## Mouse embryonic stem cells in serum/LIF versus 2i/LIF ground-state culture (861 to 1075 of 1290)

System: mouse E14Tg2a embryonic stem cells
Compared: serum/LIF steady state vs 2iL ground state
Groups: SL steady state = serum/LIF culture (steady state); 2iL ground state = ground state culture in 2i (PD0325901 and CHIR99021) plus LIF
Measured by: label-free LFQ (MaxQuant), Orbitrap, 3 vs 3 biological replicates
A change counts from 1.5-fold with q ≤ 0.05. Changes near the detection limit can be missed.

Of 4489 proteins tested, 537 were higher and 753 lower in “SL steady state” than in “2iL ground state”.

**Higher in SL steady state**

| gene | protein | fold change | q |
| --- | --- | --- | --- |
| Ipo5 | Importin-5 | 1.6x | 2e-06 |
| Carm1 | Histone-arginine methyltransferase CARM1 | 1.6x | 3e-05 |
| Mapk14 | Mitogen-activated protein kinase 14 | 1.6x | 0.01 |
| Utp14a | U3 small nucleolar RNA-associated protein 14 homolog A | 1.6x | 3e-05 |
| Nufip1 | FMR1-interacting protein NUFIP1 | 1.6x | 0.004 |
| Ilk | Scaffold protein ILK | 1.6x | 0.0004 |
| Ptbp2 | Polypyrimidine tract-binding protein 2 | 1.6x | 0.01 |
| Kif11 | Kinesin-like protein KIF11 | 1.6x | 4e-05 |
| Gmpr2 | GMP reductase 2 | 1.6x | 0.003 |
| Pmm1 | Phosphomannomutase 1 | 1.6x | 0.001 |
| Mcl1 | Induced myeloid leukemia cell differentiation protein Mcl-1 homolog | 1.6x | 0.009 |
| Nvl | Nuclear valosin-containing protein-like | 1.6x | 1e-05 |
| Chaf1a | Chromatin assembly factor 1 subunit A | 1.6x | 0.001 |
| Ipo4 | Importin-4 | 1.6x | 7e-06 |
| Bak1 | Bcl-2 homologous antagonist/killer | 1.6x | 0.01 |
| Ubr5 | E3 ubiquitin-protein ligase UBR5 | 1.6x | 0.0001 |
| Slc2a1 | Solute carrier family 2, facilitated glucose transporter member 1 | 1.6x | 0.0001 |
| Lamc1 | Laminin subunit gamma-1 | 1.6x | 0.0001 |
| Dcun1d5 | DCN1-like protein 5 | 1.6x | 0.001 |
| Btf3 | Transcription factor BTF3 | 1.6x | 1e-05 |
| Txndc9 | Thioredoxin domain-containing protein 9 | 1.6x | 0.0001 |
| Aurkb | Aurora kinase B | 1.6x | 0.001 |
| Med23 | Mediator of RNA polymerase II transcription subunit 23 | 1.6x | 0.001 |
| Dut | Deoxyuridine 5'-triphosphate nucleotidohydrolase | 1.6x | 6e-05 |
| Thoc3 | THO complex subunit 3 | 1.6x | 0.01 |
| Fblim1 | Filamin-binding LIM protein 1 | 1.6x | 5e-05 |
| Ints9 | Integrator complex subunit 9 | 1.6x | 0.002 |
| Racgap1 | Rac GTPase-activating protein 1 | 1.6x | 0.005 |
| Ykt6 | Synaptobrevin homolog YKT6 | 1.6x | 3e-05 |
| Gart | Trifunctional purine biosynthetic protein adenosine-3 | 1.6x | 4e-06 |
| Grk6 | G protein-coupled receptor kinase 6 | 1.6x | 0.01 |
| Ppm1g | Protein phosphatase 1G | 1.6x | 1e-05 |
| Aimp1 | Aminoacyl tRNA synthase complex-interacting multifunctional protein 1 | 1.6x | 1e-05 |
| Pak1ip1 | p21-activated protein kinase-interacting protein 1 | 1.6x | 0.0002 |
| Akap8l | A-kinase anchor protein 8-like | 1.6x | 0.02 |
| Nuf2 | Kinetochore protein Nuf2 | 1.6x | 0.005 |
| Pdcl3 | Phosducin-like protein 3 | 1.6x | 0.0001 |
| Thop1 | Thimet oligopeptidase | 1.6x | 7e-06 |
| Sri | Sorcin | 1.6x | 0.009 |
| Mapk3 | Mitogen-activated protein kinase 3 | 1.6x | 0.001 |
| Aimp2 | Aminoacyl tRNA synthase complex-interacting multifunctional protein 2 | 1.6x | 5e-05 |
| Caprin1 | Caprin-1 | 1.6x | 3e-06 |
| Cpne1 | Copine-1 | 1.6x | 0.0008 |
| Ireb2 | Iron-responsive element-binding protein 2 | 1.6x | 0.004 |
| Pdcd11 | Protein RRP5 homolog | 1.6x | 5e-06 |
| Nop14 | Nucleolar protein 14 | 1.6x | 0.0001 |
| Zc3h8 | Zinc finger CCCH domain-containing protein 8 | 1.6x | 0.01 |
| Hook1 | Protein Hook homolog 1 | 1.6x | 0.001 |
| Ube3a | Ubiquitin-protein ligase E3A | 1.6x | 7e-05 |
| Csrp1 | Cysteine and glycine-rich protein 1 | 1.6x | 0.0002 |
| Tet1 | Methylcytosine dioxygenase TET1 | 1.6x | 0.0002 |
| Cth | Cystathionine gamma-lyase | 1.6x | 0.0002 |
| Utp25 | U3 small nucleolar RNA-associated protein 25 homolog | 1.6x | 0.001 |
| Ybx1 | Y-box-binding protein 1 | 1.6x | 2e-06 |
| Gnl2 | Nucleolar GTP-binding protein 2 | 1.6x | 9e-05 |
| Ppid | Peptidyl-prolyl cis-trans isomerase D | 1.6x | 5e-06 |
| Gnl3l | Guanine nucleotide-binding protein-like 3-like protein | 1.6x | 0.0002 |
| Larp1 | La-related protein 1 | 1.6x | 1e-05 |
| Cdipt | CDP-diacylglycerol--inositol 3-phosphatidyltransferase | 1.6x | 0.04 |
| Atxn2 | Ataxin-2 | 1.6x | 0.001 |
| Stx7 | Syntaxin-7 | 1.6x | 0.01 |
| Dars2 | Aspartate--tRNA ligase, mitochondrial | 1.6x | 0.007 |
| Srpra | Signal recognition particle receptor subunit alpha | 1.6x | 0.006 |
| Pom121 | Nuclear envelope pore membrane protein POM 121 | 1.6x | 0.04 |
| Eef1d | Elongation factor 1-delta | 1.6x | 4e-06 |
| Tcea3 | Transcription elongation factor A protein 3 | 1.5x | 0.0002 |
| Cnpy2 | Protein canopy homolog 2 | 1.5x | 0.0001 |
| Nap1l1 | Nucleosome assembly protein 1-like 1 | 1.5x | 1e-05 |
| Ahsa2 | Activator of 90 kDa heat shock protein ATPase homolog 2 | 1.5x | 0.01 |
| Ivns1abp | Influenza virus NS1A-binding protein homolog | 1.5x | 0.0009 |
| Cct2 | T-complex protein 1 subunit beta | 1.5x | 6e-06 |
| Rangap1 | Ran GTPase-activating protein 1 | 1.5x | 2e-05 |
| Srp19 | Signal recognition particle 19 kDa protein | 1.5x | 0.002 |
| Memo1 | Protein MEMO1 | 1.5x | 0.002 |
| Hsd17b4 | Peroxisomal multifunctional enzyme type 2 | 1.5x | 3e-05 |
| Nolc1 | Nucleolar and coiled-body phosphoprotein 1 | 1.5x | 0.0001 |
| Myl6 | Myosin light polypeptide 6 | 1.5x | 0.002 |
| Nop9 | Nucleolar protein 9 | 1.5x | 0.0003 |
| Sms | Spermine synthase | 1.5x | 0.001 |
| Rsu1 | Ras suppressor protein 1 | 1.5x | 0.0005 |
| Esyt1 | Extended synaptotagmin-1 | 1.5x | 0.0009 |
| Cdc34 | Ubiquitin-conjugating enzyme E2 R1 | 1.5x | 0.004 |
| Bckdk | Branched-chain alpha-ketoacid dehydrogenase kinase | 1.5x | 0.01 |
| Rab2a | Ras-related protein Rab-2A | 1.5x | 0.0001 |
| Eif2b1 | Translation initiation factor eIF2B subunit alpha | 1.5x | 9e-05 |
| Arhgap35 | Rho GTPase-activating protein 35 | 1.5x | 0.04 |
| Emc8 | ER membrane protein complex subunit 8 | 1.5x | 0.0001 |
| Ptk2 | Focal adhesion kinase 1 | 1.5x | 0.005 |
| Edrf1 | Erythroid differentiation-related factor 1 | 1.5x | 0.008 |
| Use1 | Vesicle transport protein USE1 | 1.5x | 0.001 |
| Dimt1 | Dimethyladenosine transferase | 1.5x | 0.0004 |
| Crnkl1 | Crooked neck-like protein 1 | 1.5x | 3e-05 |
| Pecr | Peroxisomal trans-2-enoyl-CoA reductase | 1.5x | 0.0007 |
| Cdk4 | Cyclin-dependent kinase 4 | 1.5x | 0.001 |
| Prp4k | Serine/threonine-protein kinase PRP4 homolog | 1.5x | 0.001 |
| Bst2 | Bone marrow stromal antigen 2 | 1.5x | 0.005 |
| Ruvbl1 | RuvB-like 1 | 1.5x | 8e-06 |
| Ube2e3/Ube2e2 | Ubiquitin-conjugating enzyme E2 E3 | 1.5x | 0.01 |
| Armt1 | Damage-control phosphatase ARMT1 | 1.5x | 0.04 |
| Bud31 | Protein BUD31 homolog | 1.5x | 0.0004 |
| Bcat2 | Branched-chain-amino-acid aminotransferase, mitochondrial | 1.5x | 9e-05 |
| Abcf2 | ATP-binding cassette sub-family F member 2 | 1.5x | 0.0002 |
| Gmps | GMP synthase [glutamine-hydrolyzing] | 1.5x | 2e-05 |
| Ncbp2 | Nuclear cap-binding protein subunit 2 | 1.5x | 0.001 |
| Pno1 | RNA-binding protein PNO1 | 1.5x | 9e-05 |
| Golm1 | Golgi membrane protein 1 | 1.5x | 0.006 |
| Pabpc4 | Polyadenylate-binding protein | 1.5x | 9e-05 |

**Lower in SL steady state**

| symbol | description | fold change | q |
| --- | --- | --- | --- |
| Vat1 | Synaptic vesicle membrane protein VAT-1 homolog | 1.9x | 7e-05 |
| Chchd4 | Mitochondrial intermembrane space import and assembly protein 40 | 1.9x | 0.0001 |
| Etfa | Electron transfer flavoprotein subunit alpha, mitochondrial | 1.9x | 8e-06 |
| Nrm | Nurim | 1.9x | 0.0008 |
| Abr | Active breakpoint cluster region-related protein | 1.9x | 0.001 |
| Naxd | ATP-dependent (S)-NAD(P)H-hydrate dehydratase | 1.9x | 0.0005 |
| Psap | Prosaposin | 1.9x | 0.0007 |
| Sntb2 | Beta-2-syntrophin | 1.9x | 0.0006 |
| Ndufa11 | NADH dehydrogenase [ubiquinone] 1 alpha subcomplex subunit 11 | 1.9x | 0.0001 |
| Mrps2 | Small ribosomal subunit protein uS2m | 1.9x | 0.0002 |
| Gng5 | Guanine nucleotide-binding protein G(I)/G(S)/G(O) subunit gamma-5 | 1.9x | 3e-05 |
| Pdcd4 | Programmed cell death protein 4 | 1.9x | 0.0002 |
| Cndp2 | Cytosolic non-specific dipeptidase | 1.9x | 3e-06 |
| Cybc1 | Cytochrome b-245 chaperone 1 | 1.9x | 0.0005 |
| Ctsd | Cathepsin D | 1.9x | 1e-06 |
| Brwd1 | Bromodomain and WD repeat-containing protein 1 | 1.9x | 0.003 |
| Cirbp | Cold-inducible RNA-binding protein | 1.9x | 0.002 |
| Galnt1 | Polypeptide N-acetylgalactosaminyltransferase 1 | 1.9x | 0.001 |
| Cdc45 | Cell division control protein 45 homolog | 1.9x | 0.002 |
| Map2k7 | Dual specificity mitogen-activated protein kinase kinase 7 | 1.9x | 0.0005 |
| Aldh16a1 | Aldehyde dehydrogenase family 16 member A1 | 1.9x | 1e-05 |
| Bcas3 | BCAS3 microtubule associated cell migration factor | 1.9x | 0.0003 |
| Trir | Telomerase RNA component interacting RNase | 1.9x | 0.002 |
| Pus1 | Pseudouridylate synthase 1 homolog | 1.9x | 4e-05 |
| Etfb | Electron transfer flavoprotein subunit beta | 1.9x | 1e-05 |
| Ergic3 | Endoplasmic reticulum-Golgi intermediate compartment protein 3 | 1.9x | 0.0002 |
| Zfp809 | Zinc finger protein 809 | 1.9x | 0.005 |
| Hook3 | Protein Hook homolog 3 | 1.9x | 0.001 |
| Polg | DNA polymerase subunit gamma-1 | 1.9x | 0.008 |
| Fbxo15 | F-box only protein 15 | 1.9x | 5e-05 |
| Ogdh | 2-oxoglutarate dehydrogenase complex component E1 | 1.9x | 6e-07 |
| Spg7 | Mitochondrial inner membrane m-AAA protease component paraplegin | 1.9x | 0.0003 |
| Pccb | Propionyl-CoA carboxylase beta chain, mitochondrial | 1.9x | 0.001 |
| Tfrc | Transferrin receptor protein 1 | 1.9x | 2e-07 |
| Nsdhl | Sterol-4-alpha-carboxylate 3-dehydrogenase, decarboxylating | 1.9x | 0.0006 |
| Dnajb1 | DnaJ homolog subfamily B member 1 | 1.9x | 0.0002 |
| Mov10 | Putative helicase MOV-10 | 1.9x | 1e-06 |
| Dppa2 | Developmental pluripotency-associated protein 2 | 1.9x | 0.0004 |
| Tst | Thiosulfate sulfurtransferase | 1.9x | 0.0003 |
| Aldh5a1 | Succinate-semialdehyde dehydrogenase, mitochondrial | 1.8x | 0.001 |
| Dcaf7 | DDB1- and CUL4-associated factor 7 | 1.8x | 0.0004 |
| Tada3 | Transcriptional adapter 3 | 1.8x | 0.008 |
| Zfp292 | Zinc finger protein 292 | 1.8x | 0.001 |
| Timm8b | Mitochondrial import inner membrane translocase subunit Tim8 B | 1.8x | 0.003 |
| Alkbh5 | RNA demethylase ALKBH5 | 1.8x | 0.002 |
| Ndrg1 | Protein NDRG1 | 1.8x | 0.02 |
| Eps15 | Epidermal growth factor receptor substrate 15 | 1.8x | 0.003 |
| Igf2bp2 | Insulin-like growth factor 2 mRNA-binding protein 2 | 1.8x | 2e-06 |
| Ndufa7 | NADH dehydrogenase [ubiquinone] 1 alpha subcomplex subunit 7 | 1.8x | 0.004 |
| Gdf3 | Growth/differentiation factor 3 | 1.8x | 0.0009 |
| Acp6 | Lysophosphatidic acid phosphatase type 6 | 1.8x | 0.0001 |
| Suclg1 | Succinate--CoA ligase [ADP/GDP-forming] subunit alpha, mitochondrial | 1.8x | 0.0001 |
| Prkcd | Protein kinase C delta type | 1.8x | 0.005 |
| Pex5 | Peroxisomal targeting signal 1 receptor | 1.8x | 9e-05 |
| Smg6 | Telomerase-binding protein EST1A | 1.8x | 0.001 |
| Cpped1 | Serine/threonine-protein phosphatase CPPED1 | 1.8x | 0.004 |
| Cnot7 | CCR4-NOT transcription complex subunit 7 | 1.8x | 0.004 |
| Kyat3 | Kynurenine--oxoglutarate transaminase 3 | 1.8x | 0.001 |
| Tuba4a | Tubulin alpha-4A chain | 1.8x | 3e-06 |
| Pnkd | Probable thioesterase PNKD | 1.8x | 0.005 |
| Atp5mg | ATP synthase F(0) complex subunit g, mitochondrial | 1.8x | 0.0002 |
| Aco2 | Aconitate hydratase, mitochondrial | 1.8x | 5e-07 |
| Tm9sf4 | Transmembrane 9 superfamily member 4 | 1.8x | 0.02 |
| Hsd17b14 | L-fucose dehydrogenase | 1.8x | 0.0004 |
| Abcd3 | ATP-binding cassette sub-family D member 3 | 1.8x | 0.001 |
| Rabep1 | Rab GTPase-binding effector protein 1 | 1.8x | 0.0002 |
| Ezh2 | Histone-lysine N-methyltransferase EZH2 | 1.8x | 2e-05 |
| Impa2 | Inositol monophosphatase 2 | 1.8x | 1e-05 |
| Camk2g | Calcium/calmodulin-dependent protein kinase type II subunit gamma | 1.8x | 4e-05 |
| Hus1 | Checkpoint protein HUS1 | 1.8x | 0.003 |
| Map4 | Microtubule-associated protein 4 | 1.8x | 1e-06 |
| Gnpda1 | Glucosamine-6-phosphate deaminase 1 | 1.8x | 3e-06 |
| Znrf2 | E3 ubiquitin-protein ligase ZNRF2 | 1.8x | 0.005 |
| Coq3 | Ubiquinone biosynthesis O-methyltransferase, mitochondrial | 1.8x | 0.001 |
| Chmp3 | Charged multivesicular body protein 3 | 1.8x | 5e-05 |
| Relch | RAB11-binding protein RELCH | 1.8x | 0.03 |
| Tdp2 | Tyrosyl-DNA phosphodiesterase 2 | 1.8x | 0.05 |
| Atp1b1 | Sodium/potassium-transporting ATPase subunit beta-1 | 1.8x | 7e-06 |
| Cd9 | CD9 antigen | 1.8x | 0.001 |
| Rnaseh2a | Ribonuclease H2 subunit A | 1.8x | 0.0001 |
| Myo1b | Unconventional myosin-Ib | 1.8x | 2e-05 |
| QNG1 | Queuosine 5'-phosphate N-glycosylase/hydrolase | 1.8x | 0.0003 |
| Zmiz2/Zmiz1 | Zinc finger MIZ domain-containing protein 2 | 1.8x | 0.003 |
| Cdc37l1 | Hsp90 co-chaperone Cdc37-like 1 | 1.8x | 0.009 |
| Raver1 | Ribonucleoprotein PTB-binding 1 | 1.8x | 5e-06 |
| Hccs | Holocytochrome c-type synthase | 1.8x | 0.0002 |
| Acadm | Medium-chain specific acyl-CoA dehydrogenase, mitochondrial | 1.8x | 2e-06 |
| Atp6v1d | V-type proton ATPase subunit D | 1.8x | 0.001 |
| Tpd52 | Tumor protein D52 | 1.8x | 1e-05 |
| Scamp2 | Secretory carrier-associated membrane protein 2 | 1.8x | 0.003 |
| Upf1 | Regulator of nonsense transcripts 1 | 1.8x | 4e-06 |
| Nfu1 | NFU1 iron-sulfur cluster scaffold homolog, mitochondrial | 1.8x | 0.0003 |
| Dolpp1 | Dolichyldiphosphatase 1 | 1.8x | 0.003 |
| Tk1 | Thymidine kinase, cytosolic | 1.8x | 0.0007 |
| Chmp2b | Charged multivesicular body protein 2b | 1.8x | 0.001 |
| Erlin2 | Erlin-2 | 1.8x | 2e-05 |
| Lsm2 | U6 snRNA-associated Sm-like protein LSm2 | 1.8x | 0.002 |
| Unc119 | Protein unc-119 homolog A | 1.8x | 0.004 |
| Coprs | Coordinator of PRMT5 and differentiation stimulator | 1.8x | 0.005 |
| Wdr76 | WD repeat-containing protein 76 | 1.8x | 0.0008 |
| Tfap4 | Activator protein 4 | 1.7x | 0.03 |
| Lactb2 | Endoribonuclease LACTB2 | 1.7x | 2e-05 |
| Ncbp3 | Nuclear cap-binding protein subunit 3 | 1.7x | 9e-05 |
| Arhgap17 | Rho GTPase-activating protein 17 | 1.7x | 0.0004 |
| Uqcrb | Cytochrome b-c1 complex subunit 7 | 1.7x | 4e-05 |
| Sdf2l1 | Stromal cell-derived factor 2-like protein 1 | 1.7x | 0.0002 |
| Colgalt1 | Procollagen galactosyltransferase 1 | 1.7x | 9e-06 |
| M6pr | Cation-dependent mannose-6-phosphate receptor | 1.7x | 3e-05 |